== Homo sapiens EEF1E1 (Eukaryotic translation elongation factor 1 epsilon-1) [O43324] (entries 1 to 226 of 905) ==

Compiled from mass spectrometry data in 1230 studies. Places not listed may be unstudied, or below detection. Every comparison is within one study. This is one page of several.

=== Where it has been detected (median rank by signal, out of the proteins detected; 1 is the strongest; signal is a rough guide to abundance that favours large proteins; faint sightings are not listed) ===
- HEK293 Flp-In cells | #270 of 8400 (1 study)
- Flp-In 293 cells | #310 of 7700 (1 study)
- prostate tumor orthograft (Homo sapiens with Mus musculus) | #270 of 3000 (1 study)
- MOLM-13 cells | #440 of 5800 (3 studies, 390 to 1500)
- IMR-90 cells | #520 of 7500 (1 study)
- ChiPS4 cells | #380 of 3900 (1 study)
- PSN1 cells | #580 of 8900 (1 study)
- iPSC-derived midbrain progenitor cells | #510 of 6700 (1 study)
- RCC4 cells | #510 of 6300 (1 study)
- Flp-In T-REx 293 cells | #680 of 8300 (1 study)
- SW1463 cells | #700 of 8600 (1 study)
- HD-MB03 cells | #500 of 4300 (2 studies, 400 to 600)
- MDA-MB-415 cells | #490 of 4000 (1 study)
- imBMEP-A cells | #490 of 3500 (1 study)
- articular chondrocytes | #710 of 7200 (1 study)
- lymphoma cell lines | #800 of 9100 (1 study)
- SK-HEP-1 cells | #510 of 3600 (1 study)
- telencephalic organoids | #690 of 5900 (1 study)
- jejunal enterocytes | #710 of 6200 (1 study)
- HCC1937 cells | #580 of 4100 (1 study)
- OE19 cells | #520 of 3200 (1 study)
- H4 neuroglioma cells | #540 of 3500 (1 study)
- iPSC-derived cardiomyocyte differentiation culture | #620 of 4400 (1 study)
- BEAS-2B cells | #680 of 5100 (2 studies, 640 to 720)
- SCaBER cells | #700 of 5400 (1 study)
- cultured cancer cells | #880 of 8300 (1 study)
- NCI-H660 cells | #930 of 9500 (1 study)
- T-REx-293 cells | #810 of 7100 (2 studies, 650 to 960)
- stem cell-derived cerebral organoids | #720 of 5600 (1 study)
- differentiated neural progenitor cells | #740 of 5900 (1 study)
- Ramos cells | #730 of 5500 (4 studies, 560 to 1800)
- trophectoderm-like cells | #920 of 8600 (1 study)
- NCI-H1975 cells | #880 of 7900 (1 study)
- iPSC-derived midbrain dopaminergic neurons | #830 of 6800 (2 studies, 810 to 840)
- SK-MEL-2 cells | #810 of 6600 (1 study)
- DAOY cells | #780 of 5900 (2 studies, 770 to 800)
- neural stem cells | #970 of 8400 (2 studies, 880 to 1100)
- jejunal enteroids | #870 of 6700 (1 study)
- skin organoid epidermis | #900 of 7100 (1 study)
- JeKo-1 cells | #820 of 5500 (1 study)
- SK-MEL-147 cells | #980 of 8000 (1 study)
- C3A cells | #650 of 3400 (1 study)
- hematopoietic stem cells | #650 of 3500 (1 study)
- NT2 cells | #870 of 6100 (2 studies, 810 to 920)
- colon cancer cells | #870 of 6100 (1 study)
- RT-112 cells | #570 of 2600 (2 studies, 280 to 860)
- SK-MEL-239 cells | #790 of 4700 (1 study)
- K562 cells | #890 of 5900 (23 studies, middle half 590 to 1200)
- patient-derived tumoroids | #940 of 6600 (1 study)
- HEK293A cells | #760 of 4400 (1 study)
- LUHMES cells | #800 of 4700 (2 studies, 670 to 930)
- BE(2)-C cells | #880 of 5400 (2 studies, 740 to 1000)
- EGI-1 cells | #900 of 5800 (1 study)
- HT-29 cells | #1000 of 7100 (6 studies, 370 to 3300)
- HCT-15 cells | #920 of 5900 (2 studies, 890 to 950)
- NB1 cells | #1100 of 8300 (2 studies, 380 to 1800)
- SNU-475 cells | #390 of 1000 (1 study)
- SUM159PT cells | #910 of 5600 (5 studies, 520 to 1800)
- MKL-1 cells (Homo sapiens with Merkel cell polyomavirus) | #760 of 3900 (1 study)
- Huh7 cells | #1000 of 6900 (13 studies, middle half 910 to 1300)
- B-ALL cells | #520 of 1800 (1 study)
- OECM-1 cells | #1000 of 6700 (1 study)
- DLD-1 cells | #810 of 4200 (8 studies, middle half 680 to 1100)
- H460 cells | #860 of 4800 (2 studies, 590 to 1100)
- OV81.2 cells | #1100 of 7200 (1 study)
- NCI-H292 cells | #970 of 6000 (1 study)
- WaGa cells (Homo sapiens with Merkel cell polyomavirus) | #810 of 4200 (1 study)
- SW620 cells | #890 of 5000 (6 studies, 550 to 1300)
- testis | #950 of 5700 (1 study)
- HEK293 cells | #940 of 5500 (50 studies, middle half 700 to 1300)
- Panc-1 cells | #970 of 5900 (7 studies, 440 to 1700)
- SKOV3-IP1 cells | #1000 of 6300 (1 study)
- iPSC-derived dopaminergic neurons | #1200 of 8800 (1 study)
- T-ALL cells | #1100 of 7500 (1 study)
- A2780 cells | #1000 of 6100 (4 studies, 840 to 1400)
- brain endothelial cells | #1200 of 8500 (1 study)
- glioma stem cells | #1100 of 7000 (3 studies, 1100 to 1800)
- HEK293T cells | #920 of 5200 (47 studies, middle half 640 to 1300)
- JHOC-5 cells | #1100 of 6900 (2 studies, 970 to 1200)
- RPMI-8226 cells | #1000 of 6200 (2 studies, 560 to 1500)
- BT-20 cells | #1000 of 6000 (2 studies, 390 to 1600)
- HepG2 cells | #1000 of 6200 (19 studies, middle half 840 to 1200)
- cultured adipocytes | #1000 of 6000 (1 study)
- mobilized peripheral blood CD34+ cells | #1200 of 8300 (1 study)
- neuroepithelial stem cells | #750 of 3200 (1 study)
- renal proximal tubular epithelial cells | #1100 of 6400 (1 study)
- osteosarcoma cells | #1100 of 7100 (1 study)
- MCF10A cells | #990 of 5600 (9 studies, middle half 850 to 1400)
- MKN cells | #620 of 2200 (1 study)
- AC16 cells | #1100 of 6500 (2 studies, 810 to 1300)
- cardiac endothelial cells | #1200 of 8400 (1 study)
- liver sinusoidal endothelial cells | #1100 of 6800 (1 study)
- sperm | #770 of 3300 (8 studies, middle half 660 to 850)
- iPSC-derived cardiac cells | #1100 of 6800 (1 study)
- hepatic progenitor cells | #780 of 3400 (1 study)
- MDA-MB-468 cells | #1000 of 5600 (5 studies, 710 to 1400)
- HAP1 cells | #1100 of 7000 (12 studies, middle half 830 to 1400)
- SNU-C5 cells | #1200 of 8000 (1 study)
- Ewing sarcoma cells | #1200 of 7300 (1 study)
- T47D cells | #890 of 4300 (8 studies, middle half 760 to 1200)
- exocrine pancreas | #1000 of 5800 (2 studies, 1000 to 1100)
- BLM cells | #1200 of 7700 (1 study)
- iPS cells | #790 of 3400 (5 studies, 690 to 1200)
- EA.hy926 cells | #1200 of 7900 (2 studies, 780 to 1700)
- liver endothelial cells | #1300 of 8400 (1 study)
- A549-ACE2 cells (Homo sapiens with Severe acute respiratory syndrome coronavirus 2) | #1000 of 5700 (3 studies, 830 to 1900)
- OE33 cells | #930 of 4600 (2 studies, 540 to 1300)
- teratoma | #800 of 3400 (1 study)
- OKF6/TERT1 cells | #890 of 4100 (1 study)
- SNU-C5 cells (Homo sapiens with Escherichia coli) | #1300 of 9100 (1 study)
- TT cells | #1200 of 8100 (1 study)
- SW480 cells | #1200 of 6900 (7 studies, 620 to 2800)
- pluripotent stem cells | #1100 of 5600 (1 study)
- OVCAR-8 cells | #1100 of 6000 (3 studies, 830 to 2200)
- Hep3B2.1-7 cells | #1100 of 6600 (1 study)
- kidney endothelial cells | #1300 of 8500 (1 study)
- neural progenitor cells | #1100 of 6500 (4 studies, 920 to 2200)
- SEM cells | #1300 of 8100 (1 study)
- NCI-H2030 cells | #1100 of 5600 (2 studies, 920 to 1200)
- Jurkat cells | #1100 of 5900 (18 studies, middle half 840 to 1300)
- neurons | #1100 of 5800 (1 study)
- SK-N-BE(2)-C cells | #980 of 4700 (1 study)
- umbilical vein endothelial cells | #1100 of 5600 (4 studies, 970 to 1500)
- Panc 10.05 cells | #1100 of 5500 (1 study)
- hTERT RPE-1 cells | #1200 of 7100 (3 studies, 900 to 2900)
- HL-60 cells | #970 of 4600 (6 studies, 640 to 2700)
- leukemic stem/progenitor cells | #1300 of 7800 (1 study)
- blastocyst | #1100 of 5800 (1 study)
- iPSC-derived myoblasts | #1100 of 5700 (1 study)
- triple-negative breast cancer cells | #700 of 2300 (1 study)
- cholangiocytes | #1300 of 7500 (1 study)
- LNCaP cells | #1000 of 5000 (8 studies, middle half 960 to 1400)
- lung endothelial cells | #1400 of 8500 (1 study)
- mammary xenograft tumor (Homo sapiens with Mus musculus) | #1300 of 8100 (1 study)
- A375 cells | #1100 of 5800 (13 studies, middle half 840 to 1500)
- WM239A cells | #1200 of 7200 (1 study)
- blood outgrowth endothelial cells | #1300 of 8300 (1 study)
- DU145 cells | #1200 of 6200 (2 studies, 790 to 1500)
- HT-1080 cells | #1000 of 5000 (5 studies, 640 to 1400)
- semen | #630 of 1800 (1 study)
- pancreatic stellate cells | #970 of 4200 (1 study)
- MIA PaCa-2 cells | #1100 of 5200 (12 studies, middle half 790 to 1300)
- Huh7 cells (Homo sapiens with SARS coronavirus) | #1200 of 6500 (1 study)
- H1299 cells | #1300 of 7300 (3 studies, 720 to 1800)
- A549-ACE2 cells | #1100 of 5700 (3 studies, 820 to 2000)
- H9 embryonic stem cells | #1000 of 4600 (1 study)
- A549 cells (Homo sapiens with Influenza A virus) | #1300 of 7100 (4 studies, 720 to 3600)
- dentate gyrus | #1100 of 4900 (1 study)
- BT-474 cells | #1200 of 5800 (4 studies, 530 to 2400)
- MCF7 and T47D cells | #1300 of 7400 (1 study)
- IGROV1 cells | #1100 of 5200 (1 study)
- differentiated neurons | #860 of 3200 (1 study)
- GSC456 glioblastoma stem cells | #1300 of 7000 (1 study)
- OVSAHO cells | #1100 of 5000 (1 study)
- induced pluripotent stem cells | #1300 of 7000 (20 studies, middle half 920 to 1700)
- AGS cells | #1100 of 5300 (3 studies, 920 to 1300)
- 293T cells | #1100 of 5400 (2 studies, 880 to 1400)
- 293T cells (Homo sapiens with Severe acute respiratory syndrome coronavirus 2) | #1400 of 7600 (1 study)
- RERF-LC-KJ cells | #890 of 3300 (1 study)
- H441 cells | #1400 of 7600 (3 studies, 900 to 1600)
- SKM-1 cells | #1200 of 6000 (1 study)
- pericytes | #1300 of 6500 (1 study)
- A1847 cells | #1100 of 4400 (1 study)
- WM-266-4 cells | #790 of 2500 (1 study)
- glioblastoma cells | #960 of 3600 (5 studies, 570 to 2000)
- HMEC-1 cells | #920 of 3300 (1 study)
- Huh7 xenograft tumor (Homo sapiens with Mus musculus) | #1100 of 4400 (1 study)
- double-positive cells | #1200 of 5800 (1 study)
- HUVEC | #1300 of 6300 (6 studies, 860 to 1700)
- Huh1 cells | #1200 of 5900 (2 studies, 1100 to 1400)
- MM.1S cells | #1200 of 5600 (8 studies, middle half 910 to 2200)
- A673 cells | #1300 of 5900 (2 studies, 900 to 1600)
- LP-1 cells | #1500 of 8100 (1 study)
- OVCAR-3 cells | #1400 of 7300 (3 studies, 340 to 2900)
- MV4-11 cells | #1300 of 6300 (6 studies, 480 to 2500)
- KM12SM cells | #1300 of 6700 (1 study)
- NCI-H23 cells | #1200 of 5400 (2 studies, 950 to 1500)
- SGBS preadipocytes | #840 of 2600 (1 study)
- SQ20B cells | #930 of 3200 (1 study)
- breast | #1300 of 5900 (3 studies, 440 to 3200)
- U251 cells | #1200 of 5400 (3 studies, 1100 to 1300)
- mesangial cells | #1400 of 6800 (1 study)
- A375R cells | #1200 of 5600 (1 study)
- BxPC-3 cells | #960 of 3400 (2 studies)
- OMM2.5 cells | #960 of 3400 (1 study)
- giant cell tumor of bone cells | #1400 of 7000 (1 study)
- HFF-1 cells (Homo sapiens with Monkeypox virus) | #920 of 3000 (1 study)
- BT12 cells | #810 of 2400 (1 study)
- A431 cells | #1300 of 6200 (4 studies, 660 to 2000)
- SNU-423 cells | #1400 of 6600 (1 study)
- HMC3 cells | #1500 of 8100 (2 studies, 1300 to 1700)
- LPS141 cells | #1400 of 6600 (1 study)
- HFF-1 cells | #1200 of 4700 (4 studies, 1000 to 1400)
- enteroids | #1400 of 6300 (1 study)
- U-87 MG cells | #1500 of 7400 (3 studies, 1300 to 1500)
- RD cells | #1500 of 7700 (2 studies, 790 to 2200)
- aortic endothelial cells | #1300 of 6100 (2 studies, 1200 to 1500)
- SH-SY5Y cells | #1500 of 7500 (13 studies, middle half 1200 to 2000)
- OV231 cells | #1500 of 7200 (1 study)
- HaCaT cells | #1100 of 3900 (7 studies, 520 to 2700)
- TIG-3 cells | #1400 of 6700 (1 study)
- SK-BR-3 cells | #1300 of 5600 (3 studies, 880 to 2400)
- GAMG cells | #1400 of 7000 (2 studies, 1400 to 1500)
- hepatocyte-like cells | #1000 of 3300 (1 study)
- HUVEC-CS cells | #1400 of 5900 (1 study)
- bronchial epithelial cells | #1100 of 3700 (3 studies, 830 to 1800)
- kidney organoids | #1100 of 3800 (2 studies, 920 to 1300)
- T24 cells | #1200 of 4400 (4 studies, 470 to 1700)
- CaOV3 cells | #1300 of 5000 (1 study)
- PEER cells | #1000 of 3400 (1 study)
- melanoma | #1500 of 7300 (3 studies, 740 to 2500)
- UMRC-2 cells | #880 of 2400 (1 study)
- P12-ICHIKAWA cells | #1000 of 3300 (1 study)
- dermal lymphatic endothelial cells | #1200 of 4600 (1 study)
- LS180 cells | #1900 of 11000 (1 study)
- pancreatic cancer cells | #1400 of 6300 (3 studies, 670 to 2000)
- HCT116 cells | #1300 of 5400 (31 studies, middle half 1200 to 1700)
- OPM-2 cells | #1600 of 8100 (1 study)
- pericytes (Homo sapiens with Human immunodeficiency virus 1 with Severe acute respiratory syndrome coronavirus 2) | #1500 of 6500 (1 study)
- high-grade glioma | #1100 of 3500 (2 studies, 590 to 1500)
- PC-3 cells | #1400 of 5800 (10 studies, middle half 1100 to 1500)
- SK-N-BE(2) cells | #1500 of 6600 (2 studies, 1300 to 1600)
- RKO cells | #1400 of 5900 (7 studies, 920 to 2300)
- MOLT-16 cells | #1100 of 3400 (1 study)
- HPAF-II cells | #1100 of 3400 (2 studies, 770 to 1400)
- MFM223 and MDA-MB-231 cells | #1500 of 6900 (1 study)